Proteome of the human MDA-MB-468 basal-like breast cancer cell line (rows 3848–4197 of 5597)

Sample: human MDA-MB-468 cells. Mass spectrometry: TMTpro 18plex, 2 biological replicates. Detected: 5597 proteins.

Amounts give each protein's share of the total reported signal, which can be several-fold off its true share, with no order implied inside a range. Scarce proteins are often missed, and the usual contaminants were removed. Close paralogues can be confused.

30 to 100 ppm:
• ABI1 – Abl interactor 1
• ABL2 – Tyrosine-protein kinase ABL2
• ABRAXAS2 – BRISC complex subunit Abraxas 2
• ADAM15 – Disintegrin and metalloproteinase domain-containing protein 15
• ADD1 – Alpha-adducin
• AKR1C2 – Aldo-keto reductase family 1 member C2
• AKT1 – RAC-alpha serine/threonine-protein kinase
• ALAD – Delta-aminolevulinic acid dehydratase
• ALG9 – Alpha-1,2-mannosyltransferase ALG9
• AMBRA1 – Activating molecule in BECN1-regulated autophagy protein 1
• AP3S2 – AP-3 complex subunit sigma-2
• AP5Z1 – AP-5 complex subunit zeta-1
• APOL2 – Apolipoprotein L2
• AREL1 – Apoptosis-resistant E3 ubiquitin protein ligase 1
• ARMH3 – Armadillo-like helical domain-containing protein 3
• ASDURF – ASNSD1 upstream open reading frame protein
• ATG2A – Autophagy-related protein 2 homolog A
• ATG5 – Autophagy protein 5
• ATG9A – Autophagy-related protein 9A
• ATL2 – Atlastin-2
• ATP5F1D – ATP synthase F(1) complex subunit delta, mitochondrial
• ATP6V1B2 – V-type proton ATPase subunit B, brain isoform
• AURKA – Aurora kinase A
• B3GAT3 – Galactosylgalactosylxylosylprotein 3-beta-glucuronosyltransferase 3
• BAG4 – BAG family molecular chaperone regulator 4
• BBX – HMG box transcription factor BBX
• BCAS3 – BCAS3 microtubule associated cell migration factor
• BDH2 – Dehydrogenase/reductase SDR family member 6
• C11orf52 – Uncharacterized protein C11orf52
• C1GALT1 – Glycoprotein-N-acetylgalactosamine 3-beta-galactosyltransferase 1
• C8orf82 – UPF0598 protein C8orf82
• CACTIN – Splicing factor Cactin
• CAV1 – Caveolin-1
• CCDC25 – Coiled-coil domain-containing protein 25
• CCDC50 – Coiled-coil domain-containing protein 50
• CCDC91 – Coiled-coil domain-containing protein 91
• CCN1 – CCN family member 1
• CCNB2 – G2/mitotic-specific cyclin-B2
• CCNK – Cyclin-K
• CD46 – Membrane cofactor protein
• CDAN1 – Codanin-1
• CDC42BPA – Serine/threonine-protein kinase MRCK alpha
• CDK6 – Cyclin-dependent kinase 6
• CDK8 – Cyclin-dependent kinase 8
• CDR2L – Cerebellar degeneration-related protein 2-like
• CEP44 – Centrosomal protein of 44 kDa
• CEP97 – Centrosomal protein of 97 kDa
• CERS2 – Ceramide synthase 2
• CFL2 – Cofilin-2
• CGGBP1 – CGG triplet repeat-binding protein 1
• CHD7 – Chromodomain-helicase-DNA-binding protein 7
• CHEK2 – Serine/threonine-protein kinase Chk2
• CKAP2 – Cytoskeleton-associated protein 2
• CLIP2 – CAP-Gly domain-containing linker protein 2
• CLTA – Clathrin light chain A
• CNNM3 – Metal transporter CNNM3
• CNPY3 – Protein canopy homolog 3
• COA7 – Cytochrome c oxidase assembly factor 7
• COASY – Bifunctional coenzyme A synthase
• CORO2A – Coronin-2A
• COX7A2L – Cytochrome c oxidase subunit 7A2-like, mitochondrial
• CRTAP – Cartilage-associated protein
• CRTC1 – CREB-regulated transcription coactivator 1
• CRTC2 – CREB-regulated transcription coactivator 2
• CRYZL1 – Quinone oxidoreductase-like protein 1
• CSNK1G3 – Casein kinase I isoform gamma-3
• CTH – Cystathionine gamma-lyase
• CWC15 – Spliceosome-associated protein CWC15 homolog
• CXADR – Coxsackievirus and adenovirus receptor
• CYBC1 – Cytochrome b-245 chaperone 1
• CYP1A1 – Cytochrome P450 1A1
• CZIB – CXXC motif containing zinc binding protein
• DAD1 – Dolichyl-diphosphooligosaccharide--protein glycosyltransferase subunit DAD1
• DCAF7 – DDB1- and CUL4-associated factor 7
• DDRGK1 – DDRGK domain-containing protein 1
• DDX55 – ATP-dependent RNA helicase DDX55
• DENND6A – Protein DENND6A
• DGLUCY – D-glutamate cyclase, mitochondrial
• DHRS13 – Dehydrogenase/reductase SDR family member 13
• DIPK2A – Divergent protein kinase domain 2A
• DNAJC17 – DnaJ homolog subfamily C member 17
• DPH5 – Diphthine methyl ester synthase
• DPYD – Dihydropyrimidine dehydrogenase [NADP(+)]
• DR1 – Protein Dr1
• DTWD1 – tRNA-uridine aminocarboxypropyltransferase 1
• DUS3L – tRNA-dihydrouridine(47) synthase [NAD(P)(+)]-like
• DYNLRB1 – Dynein light chain roadblock-type 1
• EAF1 – ELL-associated factor 1
• EARS2 – Nondiscriminating glutamyl-tRNA synthetase EARS2, mitochondrial
• EIF4G3 – Eukaryotic translation initiation factor 4 gamma 3
• ELMO2 – Engulfment and cell motility protein 2
• EMC10 – ER membrane protein complex subunit 10
• ENDOD1 – Endonuclease domain-containing 1 protein
• EPHA2 – Ephrin type-A receptor 2
• EPHB2 – Ephrin type-B receptor 2
• EPN1 – Epsin-1
• EPN3 – Epsin-3
• EPS8 – Epidermal growth factor receptor kinase substrate 8
• ERCC6L – DNA excision repair protein ERCC-6-like
• ERGIC2 – Endoplasmic reticulum-Golgi intermediate compartment protein 2
• ESRRA – Steroid hormone receptor ERR1
• ETFDH – Electron transfer flavoprotein-ubiquinone oxidoreductase, mitochondrial
• EXT2 – Exostosin-2
• EXTL2 – Exostosin-like 2
• FAM241A – Uncharacterized protein FAM241A
• FBXO28 – F-box only protein 28
• FBXO4 – F-box only protein 4
• FEM1B – Protein fem-1 homolog B
• FEZ2 – Fasciculation and elongation protein zeta-2
• FIGNL1 – Fidgetin-like protein 1
• FIS1 – Mitochondrial fission 1 protein
• FNBP1 – Formin-binding protein 1
• FNTA – Protein farnesyltransferase/geranylgeranyltransferase type-1 subunit alpha
• FOXK2 – Forkhead box protein K2
• FYCO1 – FYVE and coiled-coil domain-containing protein 1
• GALM – Galactose mutarotase
• GALNT10 – Polypeptide N-acetylgalactosaminyltransferase 10
• GGA2 – ADP-ribosylation factor-binding protein GGA2
• GGA3 – ADP-ribosylation factor-binding protein GGA3
• GMEB1 – Glucocorticoid modulatory element-binding protein 1
• GNPAT – Dihydroxyacetone phosphate acyltransferase
• GOLIM4 – Golgi integral membrane protein 4
• GPR107 – Protein GPR107
• GPR108 – Protein GPR108
• GTF2E1 – General transcription factor IIE subunit 1
• GTF2H3 – General transcription factor IIH subunit 3
• GTPBP2 – GTP-binding protein 2
• H2BC1 – Histone H2B type 1-A
• H3-7 – Histone H3-7
• H3C15 – Histone H3.2
• HAUS5 – HAUS augmin-like complex subunit 5
• HEBP1 – Heme-binding protein 1
• HLCS – Biotin--protein ligase
• HUS1 – Checkpoint protein HUS1
• ICA1 – Islet cell autoantigen 1
• INIP – SOSS complex subunit C
• INTS5 – Integrator complex subunit 5
• IRF6 – Interferon regulatory factor 6
• ISCU – Iron-sulfur cluster assembly enzyme ISCU
• KANK1 – KN motif and ankyrin repeat domain-containing protein 1
• KGD4 – Alpha-ketoglutarate dehydrogenase component 4
• KHNYN – Protein KHNYN
• KIAA1143 – Uncharacterized protein KIAA1143
• KIF3A – Kinesin-like protein KIF3A
• KIF3B – Kinesin-like protein KIF3B
• KIFC1 – Kinesin-like protein KIFC1
• KMO – Kynurenine 3-monooxygenase
• KNOP1 – Lysine-rich nucleolar protein 1
• LAMA5 – Laminin subunit alpha-5
• LANCL1 – Glutathione S-transferase LANCL1
• LATS1 – Serine/threonine-protein kinase LATS1
• LCMT2 – tRNA wybutosine-synthesizing protein 4
• LDLR – Low-density lipoprotein receptor
• LEO1 – RNA polymerase-associated protein LEO1
• LMAN2L – VIP36-like protein
• LPGAT1 – Acyl-CoA:lysophosphatidylglycerol acyltransferase 1
• LRP1 – Prolow-density lipoprotein receptor-related protein 1
• LRP10 – Low-density lipoprotein receptor-related protein 10
• LRR1 – Leucine-rich repeat protein 1
• LSM2 – U6 snRNA-associated Sm-like protein LSm2
• LZTFL1 – Leucine zipper transcription factor-like protein 1
• MADD – MAP kinase-activating death domain protein
• MAN2C1 – Alpha-mannosidase 2C1
• MAP3K2 – Mitogen-activated protein kinase kinase kinase 2
• MARCHF5 – E3 ubiquitin-protein ligase MARCHF5
• MARF1 – Meiosis regulator and mRNA stability factor 1
• MARK3 – MAP/microtubule affinity-regulating kinase 3
• MB21D2 – Nucleotidyltransferase MB21D2
• MED13L – Mediator of RNA polymerase II transcription subunit 13-like
• MED21 – Mediator of RNA polymerase II transcription subunit 21
• MED8 – Mediator of RNA polymerase II transcription subunit 8
• METTL1 – tRNA (guanine-N(7)-)-methyltransferase
• METTL14 – N(6)-adenosine-methyltransferase non-catalytic subunit METTL14
• MFSD5 – Molybdate-anion transporter
• MGAT1 – Alpha-1,3-mannosyl-glycoprotein 2-beta-N-acetylglucosaminyltransferase
• MICAL1 – [F-actin]-monooxygenase MICAL1
• MIGA1 – Mitoguardin 1
• MOCOS – Molybdenum cofactor sulfurase
• MPV17L2 – Mpv17-like protein 2
• MRM3 – rRNA methyltransferase 3, mitochondrial
• MRPL18 – Large ribosomal subunit protein uL18m
• MRPL43 – Large ribosomal subunit protein mL43
• MRPL53 – Large ribosomal subunit protein mL53
• MRPS11 – Small ribosomal subunit protein uS11m
• MRPS24 – Small ribosomal subunit protein uS3m
• MT-ND1 – NADH-ubiquinone oxidoreductase chain 1
• MT-ND4 – NADH-ubiquinone oxidoreductase chain 4
• MTG1 – Mitochondrial ribosome-associated GTPase 1
• MTRR – Methionine synthase reductase
• MYADM – Myeloid-associated differentiation marker
• NADSYN1 – Glutamine-dependent NAD(+) synthetase
• NANP – N-acylneuraminate-9-phosphatase
• NAV2 – Neuron navigator 2
• NBEA – Neurobeachin
• NDUFA10 – NADH dehydrogenase [ubiquinone] 1 alpha subcomplex subunit 10, mitochondrial
• NDUFA12 – NADH dehydrogenase [ubiquinone] 1 alpha subcomplex subunit 12
• NDUFA7 – NADH dehydrogenase [ubiquinone] 1 alpha subcomplex subunit 7
• NDUFAB1 – Acyl carrier protein, mitochondrial
• NDUFB1 – NADH dehydrogenase [ubiquinone] 1 beta subcomplex subunit 1
• NDUFB10 – NADH dehydrogenase [ubiquinone] 1 beta subcomplex subunit 10
• NEDD1 – Protein NEDD1
• NEDD8 – Ubiquitin-like protein NEDD8
• NELFB – Negative elongation factor B
• NKTR – NK-tumor recognition protein
• NMRK1 – Nicotinamide riboside kinase 1
• NR2F6 – Nuclear receptor subfamily 2 group F member 6
• NSUN4 – 5-cytosine rRNA methyltransferase NSUN4
• NT5C – 5'(3')-deoxyribonucleotidase, cytosolic type
• NT5E – 5'-nucleotidase
• NUDT16 – U8 snoRNA-decapping enzyme
• NUDT8 – Mitochondrial coenzyme A diphosphatase NUDT8
• OBSL1 – Obscurin-like protein 1
• OSBPL3 – Oxysterol-binding protein-related protein 3
• OTUD4 – OTU domain-containing protein 4
• PARG – Poly(ADP-ribose) glycohydrolase
• PAXBP1 – PAX3- and PAX7-binding protein 1
• PDXP – Chronophin
• PFKFB3 – 6-phosphofructo-2-kinase/fructose-2,6-bisphosphatase 3
• PFN2 – Profilin-2
• PGR – Progesterone receptor
• PGS1 – CDP-diacylglycerol--glycerol-3-phosphate 3-phosphatidyltransferase, mitochondrial
• PHF2 – Lysine-specific demethylase PHF2
• PIKFYVE – 1-phosphatidylinositol 3-phosphate 5-kinase
• PLXNA1 – Plexin-A1
• PLXNB1 – Plexin-B1
• PMF1 – Polyamine-modulated factor 1
• PODXL – Podocalyxin
• POGK – Pogo transposable element with KRAB domain
• POLR2L – DNA-directed RNA polymerases I, II, and III subunit RPABC5
• POLR2M – DNA-directed RNA polymerase II subunit GRINL1A, isoforms 4/5
• POLR3C – DNA-directed RNA polymerase III subunit RPC3
• POMP – Proteasome maturation protein
• PON2 – Serum paraoxonase/arylesterase 2
• PPIP5K1 – Inositol hexakisphosphate and diphosphoinositol-pentakisphosphate kinase 1
• PPP1CC – Serine/threonine-protein phosphatase PP1-gamma catalytic subunit
• PPP1R21 – Protein phosphatase 1 regulatory subunit 21
• PPP2R5C – Serine/threonine-protein phosphatase 2A 56 kDa regulatory subunit gamma isoform
• PPP4R3B – Serine/threonine-protein phosphatase 4 regulatory subunit 3B
• PRAF2 – PRA1 family protein 2
• PRPF18 – Pre-mRNA-splicing factor 18
• PRUNE1 – Exopolyphosphatase PRUNE1
• PSMB9 – Proteasome subunit beta type-9
• PTDSS2 – Phosphatidylserine synthase 2
• PTPN12 – Tyrosine-protein phosphatase non-receptor type 12
• PTPRE – Receptor-type tyrosine-protein phosphatase epsilon
• PUS1 – Pseudouridylate synthase 1 homolog
• PWP1 – Periodic tryptophan protein 1 homolog
• RAB11B – Ras-related protein Rab-11B
• RAB24 – Ras-related protein Rab-24
• RAB30 – Ras-related protein Rab-30
• RAB34 – Ras-related protein Rab-34
• RAB4B – Ras-related protein Rab-4B
• RAB5B – Ras-related protein Rab-5B
• RASSF7 – Ras association domain-containing protein 7
• RBBP8NL – RBBP8 N-terminal-like protein
• RBM41 – RNA-binding protein 41
• RBM5 – RNA-binding protein 5
• RFT1 – Man(5)GlcNAc(2)-PP-dolichol translocation protein RFT1
• RNF114 – E3 ubiquitin-protein ligase RNF114
• RNF169 – E3 ubiquitin-protein ligase RNF169
• RPE – Ribulose-phosphate 3-epimerase
• RPF1 – Ribosome production factor 1
• RPRD2 – Regulation of nuclear pre-mRNA domain-containing protein 2
• RRM2B – Ribonucleoside-diphosphate reductase subunit M2 B
• RSL24D1 – Probable ribosome biogenesis protein RLP24
• RTN4IP1 – NAD(P)H oxidoreductase RTN4IP1, mitochondrial
• RUNDC1 – RUN domain-containing protein 1
• RUSF1 – RUS family member 1
• SCAMP3 – Secretory carrier-associated membrane protein 3
• SCML2 – Sex comb on midleg-like protein 2
• SCRN2 – Secernin-2
• SEMA7A – Semaphorin-7A
• SETD2 – Histone-lysine N-methyltransferase SETD2
• SFXN2 – Sideroflexin-2
• SH3BGRL – Adapter SH3BGRL
• SIPA1L1 – Signal-induced proliferation-associated 1-like protein 1
• SIRT1 – NAD-dependent protein deacetylase sirtuin-1
• SLBP – Histone RNA hairpin-binding protein
• SLC1A4 – Neutral amino acid transporter A
• SLC27A1 – Long-chain fatty acid transport protein 1
• SLC30A1 – Proton-coupled zinc antiporter SLC30A1
• SLC36A1 – Proton-coupled amino acid transporter 1
• SLC49A4 – Solute carrier family 49 member 4
• SLC4A7 – Sodium bicarbonate cotransporter 3
• SNAP23 – Synaptosomal-associated protein 23
• SNX19 – Sorting nexin-19
• SP100 – Nuclear autoantigen Sp-100
• SPG21 – Maspardin
• SPRYD4 – SPRY domain-containing protein 4
• SPTY2D1 – Protein SPT2 homolog
• SRC – Proto-oncogene tyrosine-protein kinase Src
• SRCIN1 – SRC kinase signaling inhibitor 1
• SRSF4 – Serine/arginine-rich splicing factor 4
• STAT6 – Signal transducer and activator of transcription 6
• STEAP3 – Metalloreductase STEAP3
• STK3 – Serine/threonine-protein kinase 3
• SUN2 – SUN domain-containing protein 2
• SURF2 – Surfeit locus protein 2
• SYVN1 – E3 ubiquitin-protein ligase synoviolin
• TAF15 – TATA-binding protein-associated factor 2N
• TBC1D17 – TBC1 domain family member 17
• TBC1D24 – TBC1 domain family member 24
• TBPL1 – TATA box-binding protein-like 1
• TEAD4 – Transcriptional enhancer factor TEF-3
• TFCP2 – Alpha-globin transcription factor CP2
• TIA1 – Cytotoxic granule associated RNA binding protein TIA1
• TIMM50 – Mitochondrial import inner membrane translocase subunit TIM50
• TIMM8A – Mitochondrial import inner membrane translocase subunit Tim8 A
• TJAP1 – Tight junction-associated protein 1
• TM7SF2 – Delta(14)-sterol reductase TM7SF2
• TMCO1 – Calcium load-activated calcium channel
• TMEM131 – Transmembrane protein 131
• TMEM97 – Sigma intracellular receptor 2
• TOM1 – Target of Myb1 membrane trafficking protein
• TOR1A – Torsin-1A
• TOR1AIP2 – Torsin-1A-interacting protein 2
• TRA2A – Transformer-2 protein homolog alpha
• TRAPPC2B – Trafficking protein particle complex subunit 2B
• TRIM21 – E3 ubiquitin-protein ligase TRIM21
• TRIM3 – Tripartite motif-containing protein 3
• TRIM32 – E3 ubiquitin-protein ligase TRIM32
• TRMT2A – tRNA (uracil-5-)-methyltransferase homolog A
• TSTD1 – Thiosulfate:glutathione sulfurtransferase
• TTC19 – Tetratricopeptide repeat protein 19, mitochondrial
• TTC39B – Tetratricopeptide repeat protein 39B
• TTC39C – Tetratricopeptide repeat protein 39C
• TTI2 – TELO2-interacting protein 2
• TXNDC15 – Thioredoxin domain-containing protein 15
• UBAP2 – Ubiquitin-associated protein 2
• UBE2C – Ubiquitin-conjugating enzyme E2 C
• UBE2J1 – Ubiquitin-conjugating enzyme E2 J1
• UBE3D – E3 ubiquitin-protein ligase E3D
• UBR7 – Putative E3 ubiquitin-protein ligase UBR7
• UCK2 – Uridine-cytidine kinase 2
• UFM1 – Ubiquitin-fold modifier 1
• UQCC1 – Ubiquinol-cytochrome c reductase complex assembly factor 1
• USP25 – Ubiquitin carboxyl-terminal hydrolase 25
• USP53 – Ubiquitin carboxyl-terminal hydrolase 53
• VKORC1L1 – Vitamin K epoxide reductase complex subunit 1-like protein 1
• VPS28 – Vacuolar protein sorting-associated protein 28 homolog
• WASHC3 – WASH complex subunit 3
• WASL – Actin nucleation-promoting factor WASL
• WDR55 – WD repeat-containing protein 55
• WDR77 – Methylosome protein WDR77
• WWC1 – Protein KIBRA
• XPR1 – Solute carrier family 53 member 1
• ZBTB33 – Transcriptional regulator Kaiso
• ZC3H4 – Zinc finger CCCH domain-containing protein 4
• ZNF830 – Zinc finger protein 830
• ZNRD2 – Protein ZNRD2